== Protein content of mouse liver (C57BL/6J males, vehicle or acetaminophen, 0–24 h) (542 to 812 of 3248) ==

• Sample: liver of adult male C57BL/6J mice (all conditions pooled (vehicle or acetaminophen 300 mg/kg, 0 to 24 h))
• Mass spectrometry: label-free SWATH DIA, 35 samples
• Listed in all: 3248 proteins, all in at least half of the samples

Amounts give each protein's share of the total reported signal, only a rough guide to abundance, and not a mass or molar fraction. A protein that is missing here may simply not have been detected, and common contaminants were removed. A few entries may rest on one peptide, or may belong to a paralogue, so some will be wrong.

Rank	Gene	Name	Share (%)	Found in
542	Rhot2	Mitochondrial Rho GTPase 2	0.033	35/35
543	Hnrnpa2b1	Heterogeneous nuclear ribonucleoproteins A2/B1	0.033	35/35
544	Erp44	Endoplasmic reticulum resident protein 44	0.033	35/35
545	Srp72	Signal recognition particle subunit SRP72	0.033	35/35
546	Ipo5	Importin-5	0.033	35/35
547	Kmo	Kynurenine 3-monooxygenase	0.033	35/35
548	Ddx1	ATP-dependent RNA helicase DDX1	0.032	35/35
549	Macf1	Microtubule-actin cross-linking factor 1, isoforms 1/2/3/4	0.032	35/35
550	Vrk1	Serine/threonine-protein kinase VRK1	0.032	35/35
551	Igf1	Insulin-like growth factor 1	0.032	35/35
552	Sirt3	NAD-dependent protein deacetylase sirtuin-3	0.032	35/35
553	Copa	Coatomer subunit alpha	0.032	35/35
554	Pex6	Peroxisomal ATPase PEX6	0.032	34/35
555	Acsl4	Long-chain-fatty-acid--CoA ligase 4	0.032	29/35
556	Sult2a8	Sulfotransferase 2A8	0.032	35/35
557	Amdhd1	Probable imidazolonepropionase	0.032	35/35
558	Vdac2	Non-selective voltage-gated ion channel VDAC2	0.032	35/35
559	Hspg2	Basement membrane-specific heparan sulfate proteoglycan core protein	0.032	35/35
560	Echdc2	Enoyl-CoA hydratase domain-containing protein 2, mitochondrial	0.032	35/35
561	Atp5mk	ATP synthase F(0) complex subunit k, mitochondrial	0.032	35/35
562	Ces1	Liver carboxylesterase 1	0.032	35/35
563	Ywhaz	14-3-3 protein zeta/delta	0.032	35/35
564	Lap3	Cytosol aminopeptidase	0.032	35/35
565	Dhrs7b	Dehydrogenase/reductase SDR family member 7B	0.032	35/35
566	Hp	Haptoglobin	0.032	35/35
567	Tns2	Tensin-2	0.032	35/35
568	Mtdh	Protein LYRIC	0.031	35/35
569	Septin8	Septin-8	0.031	32/35
570	Gckr	Glucokinase regulatory protein	0.031	35/35
571	Rpl4	Large ribosomal subunit protein uL4	0.031	35/35
572	Cbs	Cystathionine beta-synthase	0.031	35/35
573	Slc12a7	Solute carrier family 12 member 7	0.031	35/35
574	Man2b1	Lysosomal alpha-mannosidase	0.031	35/35
575	Mtfr1l	Mitochondrial fission regulator 1-like	0.031	31/35
576	Gsk3b	Glycogen synthase kinase-3 beta	0.031	35/35
577	Mug1	Murinoglobulin-1	0.031	35/35
578	Rps29	Small ribosomal subunit protein uS14	0.031	35/35
579	Msra	Mitochondrial peptide methionine sulfoxide reductase	0.031	35/35
580	Cyp2e1	Cytochrome P450 2E1	0.031	35/35
581	Mpc2	Mitochondrial pyruvate carrier 2	0.031	35/35
582	Pecr	Peroxisomal trans-2-enoyl-CoA reductase	0.031	35/35
583	Gdi2	Rab GDP dissociation inhibitor beta	0.031	35/35
584	Msrb2	Methionine-R-sulfoxide reductase B2, mitochondrial	0.031	33/35
585	Eif2d	Eukaryotic translation initiation factor 2D	0.031	31/35
586	Aldh1b1	Aldehyde dehydrogenase X, mitochondrial	0.031	35/35
587	Rnf40	E3 ubiquitin-protein ligase BRE1B	0.031	33/35
588	Ptbp1	Polypyrimidine tract-binding protein 1	0.031	35/35
589	Ubxn1	UBX domain-containing protein 1	0.031	34/35
590	Uqcrfs1	Cytochrome b-c1 complex subunit Rieske, mitochondrial	0.031	35/35
591	Hspa4	Heat shock 70 kDa protein 4	0.031	35/35
592	Cavin1	Caveolae-associated protein 1	0.031	35/35
593	Anp32a	Acidic leucine-rich nuclear phosphoprotein 32 family member A	0.031	35/35
594	Gripap1	GRIP1-associated protein 1	0.031	33/35
595	Rrp12	RRP12-like protein	0.03	26/35
596	Ptma	Prothymosin alpha	0.03	35/35
597	Smc1a	Structural maintenance of chromosomes protein 1A	0.03	35/35
598	Bcl9l	B-cell CLL/lymphoma 9-like protein	0.03	33/35
599	Naca	Nascent polypeptide-associated complex subunit alpha, muscle-specific form	0.03	35/35
600	Retsat	All-trans-retinol 13,14-reductase	0.03	35/35
601	Atxn2l	Ataxin-2-like protein	0.03	34/35
602	Cryz	Quinone oxidoreductase	0.03	35/35
603	RTRAF	RNA transcription, translation and transport factor protein	0.03	35/35
604	Glyctk	Glycerate kinase	0.03	35/35
605	Rab1b	Ras-related protein Rab-1B	0.03	35/35
606	Npm1	Nucleophosmin	0.03	35/35
607	Slc27a5	Long-chain fatty acid transport protein 5	0.03	35/35
608	Dpys	Dihydropyrimidinase	0.03	35/35
609	Prkar2a	cAMP-dependent protein kinase type II-alpha regulatory subunit	0.03	35/35
610	Tars1	Threonine--tRNA ligase 1, cytoplasmic	0.03	35/35
611	Naa50	N-alpha-acetyltransferase 50	0.03	35/35
612	Ptges2	Prostaglandin E synthase 2	0.03	33/35
613	Gstm3	Glutathione S-transferase Mu 3	0.03	35/35
614	Cs	Citrate synthase, mitochondrial	0.03	35/35
615	Pdia4	Protein disulfide-isomerase A4	0.03	35/35
616	Q91V76	Ester hydrolase C11orf54 homolog	0.03	35/35
617	Rpl23	Large ribosomal subunit protein uL14	0.03	35/35
618	Phkb	Phosphorylase b kinase regulatory subunit beta	0.029	35/35
619	Ubr4	E3 ubiquitin-protein ligase UBR4	0.029	35/35
620	Fahd1	Oxaloacetate tautomerase FAHD1, mitochondrial	0.029	35/35
621	Wdr1	WD repeat-containing protein 1	0.029	35/35
622	Naprt	Nicotinate phosphoribosyltransferase	0.029	35/35
623	Col6a2	Collagen alpha-2(VI) chain	0.029	35/35
624	Cttn	Src substrate cortactin	0.029	35/35
625	B2m	Beta-2-microglobulin	0.029	35/35
626	Pter	N-acetyltaurine hydrolase	0.029	35/35
627	Acbd5	Acyl-CoA-binding domain-containing protein 5	0.029	35/35
628	Amdhd2	N-acetylglucosamine-6-phosphate deacetylase	0.029	25/35
629	Pdk2	[Pyruvate dehydrogenase (acetyl-transferring)] kinase isozyme 2, mitochondrial	0.029	35/35
630	Rps10	Small ribosomal subunit protein eS10	0.029	35/35
631	Etfdh	Electron transfer flavoprotein-ubiquinone oxidoreductase, mitochondrial	0.029	35/35
632	Dsp	Desmoplakin	0.029	35/35
633	Ppie	Peptidyl-prolyl cis-trans isomerase E	0.029	30/35
634	Oard1	ADP-ribose glycohydrolase OARD1	0.029	35/35
635	Mgll	Monoglyceride lipase	0.029	35/35
636	Ldhd	Probable D-lactate dehydrogenase, mitochondrial	0.029	35/35
637	Rps17	Small ribosomal subunit protein eS17	0.029	35/35
638	Rdx	Radixin	0.029	35/35
639	Psme1	Proteasome activator complex subunit 1	0.029	35/35
640	Eprs1	Bifunctional glutamate/proline--tRNA ligase	0.028	35/35
641	Hcfc1	Host cell factor 1	0.028	35/35
642	Hnrnpc	Heterogeneous nuclear ribonucleoproteins C1/C2	0.028	35/35
643	Eea1	Early endosome antigen 1	0.028	35/35
644	Ttn	Titin	0.028	35/35
645	Cd38	ADP-ribosyl cyclase/cyclic ADP-ribose hydrolase 1	0.028	35/35
646	Eef1d	Elongation factor 1-delta	0.028	35/35
647	Rab10	Ras-related protein Rab-10	0.028	35/35
648	Mettl26	Methyltransferase-like 26	0.028	35/35
649	Cast	Calpastatin	0.028	35/35
650	Rreb1	Ras-responsive element-binding protein 1	0.028	33/35
651	Cfl1	Cofilin-1	0.028	35/35
652	Psmc5	26S proteasome regulatory subunit 8	0.028	35/35
653	Gm4952	Glycine N-acyltransferase-like protein	0.028	35/35
654	Vcl	Vinculin	0.028	35/35
655	Nsfl1c	NSFL1 cofactor p47	0.028	35/35
656	Pex16	Peroxisomal membrane protein PEX16	0.028	34/35
657	Nmrk1	Nicotinamide riboside kinase 1	0.028	35/35
658	Psma6	Proteasome subunit alpha type-6	0.028	35/35
659	Flot1	Flotillin-1	0.028	31/35
660	Ugt2b34	UDP-glucuronosyltransferase	0.028	35/35
661	St13	Hsc70-interacting protein	0.028	35/35
662	Tufm	Elongation factor Tu, mitochondrial	0.027	35/35
663	Cpt1a	Carnitine O-palmitoyltransferase 1, liver isoform	0.027	35/35
664	Selenbp1	Methanethiol oxidase	0.027	35/35
665	Lmnb2	Lamin-B2	0.027	35/35
666	Naa30	N-alpha-acetyltransferase 30	0.027	21/35
667	Ctsd	Cathepsin D	0.027	35/35
668	Mmut	Methylmalonyl-CoA mutase, mitochondrial	0.027	35/35
669	Rps24	Small ribosomal subunit protein eS24	0.027	35/35
670	Aspg	60 kDa lysophospholipase	0.027	35/35
671	Eif2a	Eukaryotic translation initiation factor 2A	0.027	35/35
672	Pdha1	Pyruvate dehydrogenase E1 component subunit alpha, somatic form, mitochondrial	0.027	35/35
673	Eif4a2	Eukaryotic initiation factor 4A-II	0.027	35/35
674	Rpp30	Ribonuclease P protein subunit p30	0.027	31/35
675	Ube2r2	Ubiquitin-conjugating enzyme E2 R2	0.027	33/35
676	Myo18a	Unconventional myosin-XVIIIa	0.027	35/35
677	Paxip1	PAX-interacting protein 1	0.027	18/35
678	Sfxn2	Sideroflexin-2	0.027	32/35
679	Prodh	Proline dehydrogenase 1, mitochondrial	0.027	35/35
680	Hmgcs1	Hydroxymethylglutaryl-CoA synthase, cytoplasmic	0.027	35/35
681	Rbbp5	Retinoblastoma-binding protein 5	0.027	31/35
682	Kif13b	Kinesin family member 13B	0.027	35/35
683	Abcb7	Iron-sulfur clusters transporter ABCB7, mitochondrial	0.027	35/35
684	Cdk2ap1	Cyclin-dependent kinase 2-associated protein 1	0.027	31/35
685	Ptpn6	Tyrosine-protein phosphatase non-receptor type 6	0.027	35/35
686	Cyp2c29	Cytochrome P450 2C29	0.027	35/35
687	Usp9x	Ubiquitin carboxyl-terminal hydrolase 9X	0.027	35/35
688	Acss3	Acyl-CoA synthetase short-chain family member 3, mitochondrial	0.027	35/35
689	Rpl15	Large ribosomal subunit protein eL15	0.026	35/35
690	Rps5	Small ribosomal subunit protein uS7	0.026	35/35
691	Zfr	Zinc finger RNA-binding protein	0.026	35/35
692	Birc6	Dual E2 ubiquitin-conjugating enzyme/E3 ubiquitin-protein ligase BIRC6	0.026	35/35
693	Sec23a	Protein transport protein Sec23A	0.026	35/35
694	Vim	Vimentin	0.026	35/35
695	Lsr	Lipolysis-stimulated lipoprotein receptor	0.026	35/35
696	Rpl5	Large ribosomal subunit protein uL18	0.026	35/35
697	Abcc6	ATP-binding cassette sub-family C member 6	0.026	35/35
698	Ttc36	Tetratricopeptide repeat protein 36	0.026	35/35
699	C1qbp	Complement component 1 Q subcomponent-binding protein, mitochondrial	0.026	35/35
700	Apoa1	Apolipoprotein A-I	0.026	35/35
701	Ugt3a1	UDP-glucuronosyltransferase 3A1	0.026	35/35
702	Decr2	Peroxisomal 2,4-dienoyl-CoA reductase [(3E)-enoyl-CoA-producing]	0.026	35/35
703	Ube2n	Ubiquitin-conjugating enzyme E2 N	0.026	35/35
704	Gaa	Lysosomal alpha-glucosidase	0.026	35/35
705	Ndufc2	NADH dehydrogenase [ubiquinone] 1 subunit C2	0.026	35/35
706	Agpat3	1-acyl-sn-glycerol-3-phosphate acyltransferase gamma	0.026	35/35
707	Gc	Vitamin D-binding protein	0.026	35/35
708	Slc25a22	Mitochondrial glutamate carrier 1	0.026	35/35
709	Ube2o	(E3-independent) E2 ubiquitin-conjugating enzyme UBE2O	0.026	35/35
710	Ppp1r9b	Neurabin-2	0.026	33/35
711	Cyfip1	Cytoplasmic FMR1-interacting protein 1	0.026	35/35
712	Ido2	Indoleamine 2,3-dioxygenase 2	0.026	35/35
713	Rps19	Small ribosomal subunit protein eS19	0.026	35/35
714	Arpc5	Actin-related protein 2/3 complex subunit 5	0.026	33/35
715	Bcl2l13	Bcl-2-like protein 13	0.026	35/35
716	Lasp1	LIM and SH3 domain protein 1	0.026	35/35
717	Abat	4-aminobutyrate aminotransferase, mitochondrial	0.026	35/35
718	U2surp	U2 snRNP-associated SURP motif-containing protein	0.026	35/35
719	Qsox1	Sulfhydryl oxidase 1	0.026	35/35
720	Fabp5	Fatty acid-binding protein 5	0.026	35/35
721	Pls3	Plastin-3	0.026	35/35
722	Atox1	Copper transport protein ATOX1	0.026	35/35
723	Psmd3	26S proteasome non-ATPase regulatory subunit 3	0.026	35/35
724	Psmb3	Proteasome subunit beta type-3	0.026	35/35
725	Tjp1	Tight junction protein 1	0.025	35/35
726	Txnl1	Thioredoxin-like protein 1	0.025	35/35
727	Rbp4	Retinol-binding protein 4	0.025	35/35
728	Dsg2	Desmoglein-2	0.025	35/35
729	Ktn1	Kinectin	0.025	35/35
730	Lima1	LIM domain and actin-binding protein 1	0.025	35/35
731	Qars1	Glutamine--tRNA ligase	0.025	35/35
732	Gpi	Glucose-6-phosphate isomerase	0.025	35/35
733	Afg3l2	Mitochondrial inner membrane m-AAA protease component AFG3L2	0.025	35/35
734	Vwa5a	von Willebrand factor A domain-containing protein 5A	0.025	35/35
735	Anxa2	Annexin A2	0.025	35/35
736	Map2k3	Dual specificity mitogen-activated protein kinase kinase 3	0.025	35/35
737	Tagln2	Transgelin-2	0.025	35/35
738	Arfip1	Arfaptin-1	0.025	30/35
739	Snrpa	U1 small nuclear ribonucleoprotein A	0.025	35/35
740	Myl6	Myosin light polypeptide 6	0.025	35/35
741	Shmt2	Serine hydroxymethyltransferase, mitochondrial	0.025	35/35
742	Ddx42	ATP-dependent RNA helicase DDX42	0.025	35/35
743	Pxmp2	Peroxisomal membrane protein 2	0.025	35/35
744	Prdx4	Peroxiredoxin-4	0.025	35/35
745	Gbe1	1,4-alpha-glucan-branching enzyme	0.025	35/35
746	Ndufb3	NADH dehydrogenase [ubiquinone] 1 beta subcomplex subunit 3	0.025	35/35
747	Spta1	Spectrin alpha chain, erythrocytic 1	0.025	35/35
748	Pxn	Paxillin	0.025	34/35
749	Znf22	Zinc finger protein 22	0.025	35/35
750	Ralgapb	Ral GTPase-activating protein subunit beta	0.025	29/35
751	Nufip2	FMR1-interacting protein NUFIP2	0.025	33/35
752	Tcp1	T-complex protein 1 subunit alpha	0.025	35/35
753	Klc4	Kinesin light chain 4	0.025	35/35
754	Septin2	Septin-2	0.025	35/35
755	Hnrnpll	Heterogeneous nuclear ribonucleoprotein L-like	0.024	35/35
756	Ctnnd1	Catenin delta-1	0.024	35/35
757	Ei24	Etoposide-induced protein 2.4	0.024	34/35
758	Nans	N-acetylneuraminate-9-phosphate synthase	0.024	35/35
759	Gcat	2-amino-3-ketobutyrate coenzyme A ligase, mitochondrial	0.024	35/35
760	Zpr1	Zinc finger protein ZPR1	0.024	35/35
761	Pelo	Protein pelota homolog	0.024	35/35
762	Akap9	A-kinase anchor protein 9	0.024	35/35
763	Pctp	Phosphatidylcholine transfer protein	0.024	35/35
764	Gimap4	GTPase IMAP family member 4	0.024	35/35
765	Wdr48	WD repeat-containing protein 48	0.024	35/35
766	Pdzd8	PDZ domain-containing protein 8	0.024	29/35
767	Snx2	Sorting nexin-2	0.024	35/35
768	Bphl	Serine hydrolase BPHL	0.024	35/35
769	Cars1	Cysteine--tRNA ligase, cytoplasmic	0.024	35/35
770	Mdp1	Magnesium-dependent phosphatase 1	0.024	30/35
771	Sucla2	Succinate--CoA ligase [ADP-forming] subunit beta, mitochondrial	0.024	35/35
772	Baat	Bile acid-CoA:amino acid N-acyltransferase	0.024	35/35
773	Lactb	Serine beta-lactamase-like protein LACTB, mitochondrial	0.024	35/35
774	Anxa7	Annexin A7	0.024	35/35
775	Wdr5	WD repeat-containing protein 5	0.024	35/35
776	Pcf11	Pre-mRNA cleavage complex 2 protein Pcf11	0.024	32/35
777	Cisd1	CDGSH iron-sulfur domain-containing protein 1	0.024	35/35
778	Fbl	rRNA 2'-O-methyltransferase fibrillarin	0.024	35/35
779	Copg1	Coatomer subunit gamma-1	0.024	35/35
780	Pdzk1	Na(+)/H(+) exchange regulatory cofactor NHE-RF3	0.024	35/35
781	Psmc3	26S proteasome regulatory subunit 6A	0.024	35/35
782	Rpl18	Large ribosomal subunit protein eL18	0.024	35/35
783	Tomm34	Mitochondrial import receptor subunit TOM34	0.024	35/35
784	Sbds	Ribosome maturation protein SBDS	0.023	34/35
785	Txn	Thioredoxin	0.023	35/35
786	Rpl39	Large ribosomal subunit protein eL39	0.023	35/35
787	Cyp2c50	Cytochrome P450 2C50	0.023	35/35
788	Bclaf1	Bcl-2-associated transcription factor 1	0.023	35/35
789	Fech	Ferrochelatase, mitochondrial	0.023	35/35
790	Pon1	Serum paraoxonase/arylesterase 1	0.023	35/35
791	Brd4	Bromodomain-containing protein 4	0.023	35/35
792	Cct3	T-complex protein 1 subunit gamma	0.023	35/35
793	Ncl	Nucleolin	0.023	35/35
794	Sfpq	Splicing factor, proline- and glutamine-rich	0.023	35/35
795	Rpl21	Large ribosomal subunit protein eL21	0.023	35/35
796	Pnp	Purine nucleoside phosphorylase	0.023	35/35
797	Ech1	Delta(3,5)-Delta(2,4)-dienoyl-CoA isomerase, mitochondrial	0.023	35/35
798	Hibch	3-hydroxyisobutyryl-CoA hydrolase, mitochondrial	0.023	35/35
799	Hnrnpm	Heterogeneous nuclear ribonucleoprotein M	0.023	35/35
800	Ddah1	N(G),N(G)-dimethylarginine dimethylaminohydrolase 1	0.023	35/35
801	Rbm47	RNA-binding protein 47	0.023	35/35
802	Mgat2	Alpha-1,6-mannosyl-glycoprotein 2-beta-N-acetylglucosaminyltransferase	0.023	32/35
803	Arl3	ADP-ribosylation factor-like protein 3	0.023	31/35
804	Ttr	Transthyretin	0.023	35/35
805	Slc22a28	Predicted gene, EG434674	0.023	29/35
806	Tmed10	Transmembrane emp24 domain-containing protein 10	0.023	35/35
807	Rpn2	Dolichyl-diphosphooligosaccharide--protein glycosyltransferase subunit 2	0.023	35/35
808	Mylk	Myosin light chain kinase, smooth muscle	0.023	35/35
809	Aadac	Arylacetamide deacetylase	0.023	35/35
810	Apoc2	Apolipoprotein C-II	0.023	33/35
811	Herc2	E3 ubiquitin-protein ligase HERC2	0.023	34/35
812	Psmb1	Proteasome subunit beta type-1	0.023	35/35